# Rattus norvegicus LETM1 domain containing 1 (Letmd1)

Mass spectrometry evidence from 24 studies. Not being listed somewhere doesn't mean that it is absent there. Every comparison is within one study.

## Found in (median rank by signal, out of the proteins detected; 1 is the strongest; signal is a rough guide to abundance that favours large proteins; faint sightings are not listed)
kidney tubules | #1700 of 5900 (1 study)
glomerulus | #2000 of 6200 (1 study)
kidney | #2300 of 7600 (2 studies, 2200 to 2300)
frontal cortex | #2600 of 6700 (1 study)
liver | #2200 of 3700 (7 studies, 1100 to 2400)
cerebral cortex | #2400 of 3900 (1 study)
neurointermediate lobe of pituitary | #3600 of 7800 (1 study)
spinal cord | #3400 of 6700 (2 studies, 2800 to 4000)
hippocampus | #3700 of 6800 (4 studies, 2400 to 4700)
INS-1E cells | #4500 of 10000 (1 study)
bone marrow mesenchymal stromal cells | #4100 of 7300 (1 study)
heart | #4000 of 6700 (1 study)
cultured neuronal cells | #3900 of 6300 (1 study)
NR8383 cells | #3900 of 6000 (1 study)

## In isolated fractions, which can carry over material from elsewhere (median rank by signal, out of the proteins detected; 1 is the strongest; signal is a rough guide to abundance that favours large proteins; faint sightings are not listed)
frontal cortex, synaptosomes | #2000 of 6700 (1 study)
INS-1E cells, membranes | #2500 of 9300 (1 study)

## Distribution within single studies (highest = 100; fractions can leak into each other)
fractions of INS-1E cells: membranes 100, whole 38, nucleus 16

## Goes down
membrane-enriched fraction of rat L6 myoblast cell line differentiated into myotubes | 3 days of differentiation vs undifferentiated myoblasts | 1.3x (n=3)
membrane-enriched fraction of rat L6 myoblast cell line differentiated into myotubes | 7-day myotubes vs undifferentiated myoblasts | 1.4x (n=3)

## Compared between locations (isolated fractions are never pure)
Rattus norvegicus INS-1E cells | membrane fraction vs total lysate | 2.1x higher (n=3)
Rattus norvegicus INS-1E cells | nucleus vs total lysate | 2.5x lower (n=3)